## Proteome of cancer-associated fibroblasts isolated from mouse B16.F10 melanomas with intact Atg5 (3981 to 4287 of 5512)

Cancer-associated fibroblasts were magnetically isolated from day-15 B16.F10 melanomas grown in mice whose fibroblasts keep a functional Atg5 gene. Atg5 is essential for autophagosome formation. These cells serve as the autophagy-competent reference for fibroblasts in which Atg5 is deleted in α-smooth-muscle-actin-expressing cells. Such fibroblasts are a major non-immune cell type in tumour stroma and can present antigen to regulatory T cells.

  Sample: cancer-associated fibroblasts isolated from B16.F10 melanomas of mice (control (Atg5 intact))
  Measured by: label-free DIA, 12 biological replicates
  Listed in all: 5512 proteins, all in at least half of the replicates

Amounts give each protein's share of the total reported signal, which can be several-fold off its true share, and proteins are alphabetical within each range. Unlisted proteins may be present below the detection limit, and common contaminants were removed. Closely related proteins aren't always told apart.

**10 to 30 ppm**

| Gene | Protein id |
| --- | --- |
| Aar2 | Q9D2V5 |
| Abcc4 | E9Q236 |
| Abhd6 | Q8R2Y0 |
| Abitram | Q80ZQ9 |
| Acbd5 | Q5XG73 |
| Actbl2 | Q8BFZ3 |
| Acyp2 | P56375 |
| Adgrl2 | Q8JZZ7 |
| Agap1 | Q8BXK8 |
| Ahi1 | Q8K3E5 |
| Aip | O08915 |
| Akap10 | O88845 |
| Anapc2 | Q8BZQ7 |
| Anapc7 | Q9WVM3 |
| Ankhd1 | E9PUR0 |
| Ap3m2 | Q8R2R9 |
| Ap3s1 | Q9DCR2 |
| Aplf | Q9D842 |
| Arhgef10l | A2AWP8 |
| Arl15 | Q8BGR6 |
| Armcx3 | Q8BHS6 |
| Armt1 | A6H630 |
| Arnt | P53762 |
| Asap1 | Q9QWY8 |
| Asf1a | Q9CQE6 |
| Asrgl1 | Q8C0M9 |
| Atg5 | Q99J83 |
| Atg9a | Q68FE2 |
| Atox1 | O08997 |
| Atrn | Q9WU60 |
| Atxn10 | P28658 |
| Avil | O88398 |
| Bag1 | Q60739 |
| C2cd5 | Q7TPS5 |
| Ca6 | P18761 |
| Capn6 | O35646 |
| Carmil1 | Q6EDY6 |
| Ccdc141 | E9Q8Q6 |
| Ccdc6 | D3YZP9 |
| Ccnh | Q61458 |
| Ccnk | O88874 |
| Ccnl1 | Q52KE7 |
| Cd2bp2 | Q9CWK3 |
| Cd82 | P40237 |
| Cdc42ep1 | Q91W92 |
| Cdh19 | E9Q3A7 |
| Cdk5rap3 | Q99LM2 |
| Cep131 | Q62036 |
| Cers4 | Q9D6J1 |
| Cfap20 | Q8BTU1 |
| Cggbp1 | Q8BHG9 |
| Chsy3 | Q5DTK1 |
| Ckmt2/Ckmt1 | Q6P8J7 |
| Cnnm4/Cnnm3 | Q69ZF7 |
| Coa5 | Q99M07 |
| Cog2 | Q921L5 |
| Cog4 | Q8R1U1 |
| Cops7b | Q8BV13 |
| Copz2 | Q9JHH9 |
| Coro2b | Q8BH44 |
| Cpq | Q9WVJ3 |
| Csnk1e | Q9JMK2 |
| Ctrb1 | Q9CR35 |
| Cxxc1 | Q9CWW7 |
| Cyria | Q8BHZ0 |
| Dcaf5 | Q80T85 |
| Ddx51 | Q6P9R1 |
| Dennd4a | E9Q8V6 |
| Dennd5b | A2RSQ0 |
| Deptor | Q570Y9 |
| Dgke | Q9R1C6 |
| Dhps | Q3TXU5 |
| Dhx35 | A2ACQ1 |
| Dhx57 | Q6P5D3 |
| Dnaaf1 | Q9D2H9 |
| Dnajb12 | Q9QYI4 |
| Dnajb2 | Q9QYI5 |
| Dnajb6/Dnajb7 | O54946 |
| Dock3 | Q8CIQ7 |
| Dock6 | Q8VDR9 |
| Dtnb | O70585 |
| Dyrk1a | Q61214 |
| Echdc3 | Q9D7J9 |
| Efr3a | Q8BG67 |
| Ehmt2 | Q9Z148 |
| Eif2d | Q61211 |
| Elmod2 | Q8BGF6 |
| Elp6 | Q8BK75 |
| Epb41l1 | Q9Z2H5 |
| Epg5 | Q80TA9 |
| Ergic2 | Q9CR89 |
| Ezh2 | Q61188 |
| Fabp3 | P11404 |
| Fads1 | Q920L1 |
| Fam120c | Q8C3F2 |
| Fam133b | Q9CVI2 |
| Fam177a1 | Q8BR63 |
| Fam20b | Q8VCS3 |
| Fam210a | Q8BGY7 |
| Fam76b | Q80XP8 |
| Fam83h | Q148V8 |
| Fastkd5 | Q7TMV3 |
| Fcf1 | Q9CTH6 |
| Fdx2 | Q9CPW2 |
| Flot2 | Q60634 |
| Foxo3 | Q9WVH4 |
| Fscn1 | Q61553 |
| Fut8 | Q9WTS2 |
| Gak | Q99KY4 |
| Galnt7 | Q80VA0 |
| Gas2l3 | Q3UWW6 |
| Gdpd1 | Q9CRY7 |
| Gjc3 | Q921C1 |
| Glcci1 | Q8K3I9 |
| Gm14295 | A2BG91 |
| Gna11 | P21278 |
| Gpr150 | Q8BL07 |
| Grn | P28798 |
| Gstt3 | Q99L20 |
| Gtpbp10 | Q8K013 |
| Hars2 | Q99KK9 |
| Heatr6 | Q6P1G0 |
| Hfe | P70387 |
| Hira | Q61666 |
| Hltf | Q6PCN7 |
| Hnrnph3 | D3Z3N4 |
| Hpf1 | Q8CFE2 |
| Hps5 | P59438 |
| Hps6 | Q8BLY7 |
| Hycc1 | Q6P9N1 |
| Iba57 | Q8CAK1 |
| Idi1 | P58044 |
| Igsf3 | Q6ZQA6 |
| Impa2 | Q91UZ5 |
| Ints15 | Q8BGA7 |
| Ints7 | Q7TQK1 |
| Ints9 | Q8K114 |
| Irf2bp2 | E9Q1P8 |
| Itga9 | B8JK39 |
| Katnb1 | Q8BG40 |
| Kdm7a | Q3UWM4 |
| Kirrel1 | Q80W68 |
| Klc2 | O88448 |
| Klc4 | Q9DBS5 |
| Klhl22 | Q99JN2 |
| Kri1 | Q8VDQ9 |
| Kti12 | Q9D1R2 |
| Lamc1 | P02468 |
| Lcp1 | Q61233 |
| Leng8 | Q8CBY3 |
| Lgals9 | O08573 |
| Llgl1 | Q80Y17 |
| Lmtk2 | Q3TYD6 |
| Lrpap1 | P55302 |
| Lrrc40 | Q9CRC8 |
| Maea | Q4VC33 |
| Maged1 | Q9QYH6 |
| Man1a2 | P39098 |
| Man1b1 | A2AJ15 |
| Mapkap1 | Q8BKH7 |
| Mbnl2 | Q8C181 |
| Mfn2 | Q80U63 |
| Mlycd | Q99J39 |
| Mphosph6 | Q9D1Q1 |
| Mrpl41 | Q9CQN7 |
| Mrps14 | Q9CR88 |
| Mtm1 | Q9Z2C5 |
| Mtnd1 | P03888 |
| Mtr | A6H5Y3 |
| Naa20 | P61600 |
| Nagpa | Q8BJ48 |
| Ndrg2 | Q9QYG0 |
| Ndufc2 | Q9CQ54 |
| Ndufs5 | Q99LY9 |
| Nfat5 | Q9WV30 |
| Nfrkb | Q6PIJ4 |
| Nmi | O35309 |
| Nol10 | Q5RJG1 |
| Nrp2 | O35375 |
| Nt5dc1 | Q8C5P5 |
| Nudt12 | Q9DCN1 |
| Numbl/Numb | O08919 |
| Nup62 | Q63850 |
| Ovca2 | Q9D7E3 |
| Paip1 | Q8VE62 |
| Pald1 | P70261 |
| Pard3 | Q99NH2 |
| Parg | O88622 |
| Patl1 | Q3TC46 |
| Pbk | Q9JJ78 |
| Pbxip1 | Q3TVI8 |
| Pdpk1 | Q9Z2A0 |
| Phc3 | Q8CHP6 |
| Phkb | Q7TSH2 |
| Phyhd1 | Q9DB26 |
| Pick1 | Q62083 |
| Pik3c2a | Q61194 |
| Pithd1 | Q8BWR2 |
| Pkp4 | Q68FH0 |
| Plbd2 | Q3TCN2 |
| Plod2 | Q9R0B9 |
| Plscr1 | Q9JJ00 |
| Pogz | Q8BZH4 |
| Pold2 | O35654 |
| Pold3 | Q9EQ28 |
| Polr1e | Q8K202 |
| Polr2g | P62488 |
| Polr2h | Q923G2 |
| Polr3b | P59470 |
| Pomgnt1 | Q91X88 |
| Ppie | Q9QZH3 |
| Ppil4 | Q9CXG3 |
| Ppp1r12c | Q3UMT1 |
| Ppp1r37 | Q8BKR5 |
| Prim1 | P20664 |
| Psme3ip1 | Q91WE2 |
| Ptp4a1 | Q63739 |
| Ptp4a2 | O70274 |
| Pus7l | Q8CE46 |
| Q3U6N9 | Q3U6N9 |
| Q8VE95 | Q8VE95 |
| Q9CR55 | Q9CR55 |
| Rab39b | Q8BHC1 |
| Ralgapb | Q8BQZ4 |
| Rassf1 | Q99MK9 |
| Rbks | Q8R1Q9 |
| Rbm20 | Q3UQS8 |
| Rbm27 | Q5SFM8 |
| Rcor1 | Q8CFE3 |
| Rdh12 | Q8BYK4 |
| Rel | P15307 |
| Relch | Q148V7 |
| Rfk | Q8CFV9 |
| Rgs3 | Q9DC04 |
| Rhot2 | Q8JZN7 |
| Ring1 | O35730 |
| Rnaseh2c | Q9CQ18 |
| Rpp40 | Q8R1F9 |
| Rsf1 | E9PWW9 |
| Rsrc2 | A2RTL5 |
| Scaf8 | Q6DID3 |
| Senp1 | P59110 |
| Senp3 | Q9EP97 |
| Setdb1 | O88974 |
| Sfr1 | Q8BP27 |
| Sft2d2 | Q8VD57 |
| Slain2 | Q8CI08 |
| Slc15a4 | Q91W98 |
| Slc29a1 | Q9JIM1 |
| Slc2a3 | P32037 |
| Slc37a2 | Q9WU81 |
| Slc7a6os | Q7TPE5 |
| Smn1 | P97801 |
| Snrnp27 | Q8K194 |
| Snx17 | Q8BVL3 |
| Snx4 | Q91YJ2 |
| St3gal6 | Q8VIB3 |
| Stard5 | Q9EPQ7 |
| Stub1 | Q9WUD1 |
| Surf1 | P09925 |
| Synpo | Q8CC35 |
| Tarbp1 | E9Q368 |
| Tbc1d10a | P58802 |
| Tbc1d10b | Q8BHL3 |
| Tbc1d8b | A3KGB4 |
| Tbl2 | Q9R099 |
| Tgm2 | P21981 |
| Thbs3/Thbs4 | Q05895 |
| Thnsl2 | Q80W22 |
| Thoc5 | Q8BKT7 |
| Tjap1 | Q9DCD5 |
| Tkfc | Q8VC30 |
| Tle1/Tle3/Tle4/… | Q62440 |
| Tm7sf2 | Q71KT5 |
| Tmed1 | Q3V009 |
| Tmem230 | Q8CIB6 |
| Tmlhe | Q91ZE0 |
| Tmod1 | P49813 |
| Tns1 | E9Q0S6 |
| Tpd52l1 | O54818 |
| Tpmt | O55060 |
| Traf3 | Q60803 |
| Tsc1 | Q9EP53 |
| Tsc2 | Q61037 |
| Tspan9 | Q8BJU2 |
| Tspo | P50637 |
| Ube2e2/Ube2e1/Ube2e3 | Q91W82 |
| Ube4a | E9Q735 |
| Ubn2 | Q80WC1 |
| Ubxn7 | Q6P5G6 |
| Uqcc1 | Q9CWU6 |
| Utp25 | Q8BTT6 |
| Vcpkmt | Q8C436 |
| Vipas39 | Q8BGQ1 |
| Vma12 | Q5SYH2 |
| Wdr41 | Q3UDP0 |
| Wdr70 | Q3TWF6 |
| Wnk2/Wnk4/Wnk3/… | Q3UH66 |
| Xrn1 | P97789 |
| Yipf6 | Q8BR70 |
| Ythdc2 | B2RR83 |
| Ythdf1 | P59326 |
| Zbtb11 | G5E8B9 |
| Zcchc8 | Q9CYA6 |
| Zfp14 | P10755 |
| Znf354c | Q571J5 |
| Znf800 | Q0VEE6 |